Gphn (Gephyrin), Mus musculus (entries 1 to 199 of 398)

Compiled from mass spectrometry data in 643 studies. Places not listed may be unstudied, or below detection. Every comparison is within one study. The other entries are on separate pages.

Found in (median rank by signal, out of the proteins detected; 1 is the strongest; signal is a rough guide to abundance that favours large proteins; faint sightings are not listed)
• cultured hippocampal neurons  rank 360 of 4400 (1 study)
• ventral tegmental area  rank 360 of 3200 (1 study)
• prefrontal cortex  rank 480 of 5600 (4 studies, 280 to 650)
• mixed forebrain culture  rank 470 of 3300 (1 study)
• striatum  rank 560 of 4700 (11 studies, middle half 450 to 630)
• mammary xenograft tumor (Homo sapiens with Mus musculus)  rank 760 of 8100 (1 study)
• brain  rank 590 of 4400 (46 studies, middle half 480 to 870)
• cerebral cortex  rank 610 of 4500 (15 studies, middle half 470 to 830)
• olfactory bulb  rank 560 of 3600 (3 studies, 290 to 1200)
• frontal cortex  rank 610 of 4200 (3 studies, 280 to 940)
• ML-1 cells  rank 790 of 7000 (1 study)
• thalamus  rank 690 of 5200 (2 studies, 570 to 810)
• neural retina  rank 760 of 6200 (2 studies, 660 to 860)
• hippocampus  rank 620 of 4200 (45 studies, middle half 490 to 870)
• dentate gyrus  rank 620 of 3800 (2 studies, 390 to 840)
• LLC cells  rank 740 of 5500 (1 study)
• primary neurons  rank 970 of 9200 (1 study)
• retina  rank 620 of 3800 (14 studies, middle half 480 to 870)
• rectus femoris muscle  rank 530 of 2700 (1 study)
• forebrain  rank 710 of 4700 (2 studies, 420 to 1000)
• hippocampal neurons  rank 890 of 7300 (2 studies, 770 to 1000)
• cortico-hippocampal neurons  rank 650 of 3800 (1 study)
• midbrain  rank 790 of 5100 (1 study)
• medial prefrontal cortex  rank 550 of 2400 (1 study)
• hippocampal graft (Homo sapiens with Mus musculus)  rank 980 of 7600 (1 study)
• hepatocytes  rank 830 of 5300 (4 studies, 800 to 1100)
• cortical neurons  rank 800 of 4900 (9 studies, middle half 770 to 1300)
• kidney tubules  rank 920 of 6100 (2 studies, 810 to 1000)
• hypothalamus  rank 740 of 3900 (9 studies, middle half 720 to 820)
• cerebellum  rank 800 of 4500 (10 studies, middle half 710 to 880)
• B16 cells  rank 890 of 5600 (1 study)
• corpus callosum  rank 920 of 5100 (2 studies, 550 to 1300)
• spinal cord  rank 740 of 3300 (6 studies, 440 to 1300)
• gonadal adipose tissue  rank 1100 of 6400 (1 study)
• glomeruli  rank 1300 of 9700 (1 study)
• brainstem  rank 970 of 5000 (2 studies, 750 to 1200)
• motor cortex  rank 630 of 2100 (1 study)
• cortex  rank 800 of 3400 (4 studies, 420 to 1900)
• dorsal root ganglion  rank 1200 of 7900 (3 studies, 900 to 2300)
• NSC-34 cells  rank 1100 of 6300 (1 study)
• liver  rank 1000 of 4800 (91 studies, middle half 780 to 1200)
• cortical cultures (Mus musculus with Human alphaherpesvirus 1)  rank 930 of 4100 (1 study)
• lymph node T cells  rank 1200 of 7000 (1 study)
• nucleus accumbens  rank 620 of 1700 (4 studies, 520 to 790)
• forebrain excitatory neurons  rank 1000 of 4700 (1 study)
• saliva  rank 800 of 2700 (1 study)
• hippocampal CA pyramidal cell layer  rank 940 of 3800 (1 study)
• B16-F10 cells  rank 1300 of 7400 (1 study)
• brain interstitial fluid  rank 360 of 510 (1 study)
• primary hepatocytes  rank 1100 of 4900 (2 studies, 660 to 1600)
• neuroblastoma tumor  rank 1500 of 8200 (2 studies, 1100 to 1900)
• muscle  rank 970 of 3500 (2 studies, 780 to 1200)
• cortical cultures  rank 1100 of 4200 (1 study)
• gastrocnemius muscle  rank 1000 of 3800 (4 studies, 950 to 1400)
• intestine  rank 1300 of 6000 (4 studies, 560 to 1900)
• activated B cells  rank 1500 of 7800 (2 studies, 1100 to 1900)
• large intestine  rank 1400 of 7300 (1 study)
• skeletal muscle  rank 990 of 3500 (14 studies, middle half 790 to 1300)
• embryo head  rank 1500 of 7400 (1 study)
• small intestine  rank 1300 of 6000 (2 studies, 700 to 1900)
• quadriceps muscle  rank 960 of 3100 (3 studies, 840 to 1100)
• kidney  rank 1200 of 5200 (24 studies, middle half 1100 to 1400)
• cortical neurons (Mus musculus with West Nile virus)  rank 1200 of 4800 (1 study)
• liver sinusoidal endothelial cells  rank 1400 of 6500 (1 study)
• caudate putamen  rank 680 of 1500 (1 study)
• dentate gyrus granule cell layer  rank 1100 of 3700 (1 study)
• Neuro-2a cells  rank 1500 of 6900 (3 studies, 1400 to 2200)
• Ba/F3 cells  rank 1300 of 4900 (3 studies, 1200 to 1500)
• astrocytes  rank 1500 of 6800 (2 studies, 980 to 2000)
• MutuDC cells  rank 1400 of 6400 (1 study)
• Purkinje cells  rank 930 of 2600 (1 study)
• pancreas  rank 1600 of 7000 (3 studies, 1400 to 2200)
• subcutaneous white adipose tissue  rank 1500 of 6100 (3 studies, 1100 to 2100)
• RAW264.7 cells  rank 1400 of 5300 (3 studies, 1000 to 1700)
• spinal cord neural stem cells  rank 1400 of 5400 (1 study)
• stomach  rank 1700 of 7700 (3 studies, 1200 to 2100)
• cortical GFP-negative cells  rank 1400 of 4700 (1 study)
• medial forebrain bundle  rank 790 of 1500 (1 study)
• ventral mesencephalon  rank 790 of 1500 (1 study)
• RAW264.7 cells (Mus musculus with Streptococcus suis)  rank 1100 of 2800 (1 study)
• LM3 cells  rank 1600 of 5800 (1 study)
• immortalized macrophages  rank 1300 of 3400 (2 studies, 1000 to 1500)
• hippocampal slice culture  rank 920 of 1800 (1 study)
• BMA3.1A7 cells  rank 1600 of 5500 (1 study)
• mast cells  rank 1800 of 6600 (1 study)
• pancreatic islets  rank 1700 of 5900 (5 studies, 1100 to 2100)
• spinal cord stem cell cultures  rank 1600 of 4900 (1 study)
• N9 microglia  rank 1800 of 6300 (1 study)
• Paneth cells  rank 1500 of 4600 (1 study)
• MIN6 cells  rank 1700 of 5600 (2 studies, 1400 to 2000)
• reticulocytes  rank 1100 of 2500 (1 study)
• IMG microglial cells  rank 2000 of 7700 (2 studies)
• neural stem cells  rank 1400 of 4000 (3 studies, 800 to 2000)
• cortical astrocytes  rank 1900 of 6500 (1 study)
• kidney cortex  rank 950 of 1700 (1 study)
• neocortex  rank 1700 of 5100 (1 study)
• epididymal white adipose tissue  rank 1700 of 5500 (4 studies, 940 to 2000)
• immortalized bone marrow-derived macrophages  rank 1500 of 4400 (5 studies, 1500 to 2800)
• Paneth cells (Mus musculus with Salmonella enterica)  rank 1600 of 4600 (1 study)
• soleus muscle  rank 1600 of 4800 (5 studies, 870 to 1900)
• subcutaneous adipose tissue  rank 1800 of 6200 (2 studies, 1700 to 1900)
• jejunum  rank 1700 of 5400 (3 studies, 1100 to 2400)
• adipose tissue  rank 1900 of 6500 (1 study)
• MH22a cells  rank 1900 of 6300 (1 study)
• E0771 cells  rank 1900 of 6000 (1 study)
• muscle-tendon junction  rank 1400 of 3400 (1 study)
• pancreatic epithelial cells  rank 1800 of 5400 (1 study)
• right atrium  rank 1800 of 5500 (2 studies, 1700 to 1900)
• cancer-associated fibroblasts  rank 1800 of 5500 (1 study)
• Th17 cells  rank 1900 of 6000 (1 study)
• embryonic cerebral cortex  rank 2000 of 6200 (2 studies)
• lung tumor  rank 1800 of 5000 (2 studies, 1500 to 2000)
• left atrium  rank 1800 of 5300 (2 studies, 1700 to 2000)
• tibialis anterior muscle  rank 1400 of 3000 (1 study)
• hepatoma cells  rank 2300 of 8600 (1 study)
• BV-2 cells  rank 2000 of 6100 (4 studies, 1500 to 2700)
• diaphragm  rank 2000 of 6100 (1 study)
• triceps brachii muscle  rank 1200 of 2000 (1 study)
• visceral adipose tissue  rank 2100 of 6300 (2 studies, 1800 to 2300)
• CD8+ T cells  rank 2100 of 6700 (12 studies, middle half 1600 to 2800)
• lens fiber cells  rank 1200 of 2300 (1 study)
• alveolar type 2 cells  rank 1600 of 3700 (1 study)
• glomerulus  rank 1700 of 4200 (5 studies, 1200 to 1800)
• colonic mucus  rank 1000 of 1500 (1 study)
• brown adipose tissue  rank 1800 of 4700 (8 studies, middle half 1300 to 2000)
• peritoneal exudate cells  rank 1900 of 4700 (1 study)
• inhibitory forebrain neurons  rank 1700 of 3800 (1 study)
• Th2 cells  rank 2300 of 7200 (2 studies, 1600 to 3000)
• lung  rank 2100 of 6000 (16 studies, middle half 1600 to 2600)
• heart  rank 1900 of 4700 (20 studies, middle half 1600 to 2500)
• activated CD4+ T cells  rank 1800 of 4600 (2 studies, 1100 to 2600)
• CLU177 cells  rank 1800 of 4100 (1 study)
• B cells  rank 2300 of 6800 (2 studies, 1000 to 3500)
• right ventricle  rank 1900 of 4900 (3 studies, 1600 to 2300)
• liver endothelial cells  rank 1800 of 4100 (1 study)
• heart left ventricle  rank 2000 of 5000 (3 studies, 1500 to 2300)
• induced regulatory T cells  rank 1700 of 3800 (1 study)
• thymus  rank 2500 of 7800 (3 studies, 2200 to 3400)
• colon  rank 2400 of 7500 (5 studies, 1300 to 3300)
• sciatic nerve  rank 2100 of 5500 (6 studies, 1100 to 2600)
• paw skin  rank 2300 of 6900 (2 studies, 2200 to 2400)
• NIH-3T3 cells  rank 2000 of 5300 (6 studies, 880 to 3700)
• activated splenocytes  rank 2000 of 5000 (1 study)
• renal proximal tubule cells  rank 1300 of 2000 (1 study)
• circle of Willis  rank 1800 of 4000 (1 study)
• peripheral nerve  rank 1600 of 2900 (1 study)
• left ventricle  rank 2000 of 4900 (4 studies, 1400 to 2700)
• bone marrow neutrophils  rank 1900 of 4200 (1 study)
• bone marrow  rank 2600 of 7600 (2 studies, 2100 to 3000)
• colon epithelial cells  rank 2500 of 6800 (3 studies, 2200 to 2700)
• podocytes  rank 2200 of 5500 (2 studies, 2000 to 2400)
• preMegE bone marrow progenitors  rank 1900 of 4200 (1 study)
• natural killer cells  rank 2000 of 4600 (1 study)
• cardiomyocytes  rank 2300 of 5800 (2 studies, 1500 to 3100)
• intestinal organoids  rank 2100 of 4600 (3 studies, 1400 to 2500)
• tendon  rank 1800 of 3600 (1 study)
• preosteoclasts  rank 2300 of 5600 (1 study)
• submandibular gland  rank 1900 of 3900 (1 study)
• colon (Mus musculus with Citrobacter rodentium)  rank 2100 of 4700 (1 study)
• preCFU-E bone marrow progenitors  rank 2100 of 4400 (1 study)
• intestinal crypts  rank 1900 of 3800 (2 studies, 1600 to 2200)
• bone marrow inflammatory monocytes  rank 2500 of 6700 (1 study)
• blood progenitor cells  rank 2800 of 8300 (1 study)
• bone marrow-derived macrophages  rank 2400 of 6200 (8 studies, middle half 2300 to 2900)
• Pfa1 cells  rank 2000 of 4100 (1 study)
• cardiac outflow tract  rank 2500 of 6200 (1 study)
• neural progenitor cells  rank 2200 of 4600 (2 studies, 860 to 3400)
• spleen  rank 2700 of 7000 (10 studies, middle half 2300 to 3100)
• gonadal white adipocytes  rank 2800 of 7600 (1 study)
• distal colon  rank 2500 of 6000 (1 study)
• kidney glomerulus  rank 3000 of 8800 (1 study)
• spermatocytes  rank 2800 of 7000 (1 study)
• sublingual gland  rank 2100 of 3900 (1 study)
• C2C12 cells  rank 2600 of 6100 (2 studies, 2500 to 2700)
• AML cells  rank 2500 of 5600 (1 study)
• mIMCD-3 cells  rank 2400 of 5100 (2 studies, 2000 to 2800)
• bone marrow pro/pre-B cells  rank 2200 of 4200 (1 study)
• cortical thymic epithelial cells  rank 1900 of 2900 (1 study)
• peritoneal mast cells  rank 2400 of 4700 (1 study)
• back skin  rank 2100 of 3600 (1 study)
• cytotoxic T cells  rank 2800 of 6600 (5 studies, 2400 to 3200)
• proximal colon  rank 2700 of 5900 (1 study)
• ileum  rank 2800 of 6100 (1 study)
• GT1-7 cells  rank 2200 of 3700 (1 study)
• pre-B cells  rank 2000 of 3000 (2 studies, 1900 to 2000)
• macrophages  rank 2600 of 5500 (2 studies, 2300 to 3000)
• Hoxb8-derived macrophages  rank 2600 of 5100 (2 studies, 2500 to 2600)
• peritoneal macrophages  rank 3000 of 6800 (1 study)
• ovary  rank 3000 of 6900 (2 studies)
• tenocytes  rank 2900 of 6200 (1 study)
• spinal cord macrophages  rank 3400 of 8400 (1 study)
• lung neutrophils  rank 2300 of 4000 (2 studies, 2100 to 2500)
• nucleus pulposus  rank 2400 of 4300 (1 study)
• fibroblasts  rank 3000 of 6400 (2 studies, 2800 to 3100)
• T cells  rank 3100 of 6800 (2 studies, 2500 to 3600)
• cecum  rank 2400 of 4200 (1 study)
• testis  rank 3300 of 7800 (4 studies, 830 to 4400)
• small intestine epithelium  rank 2500 of 4200 (2 studies)
• forearm bone  rank 3100 of 6400 (1 study)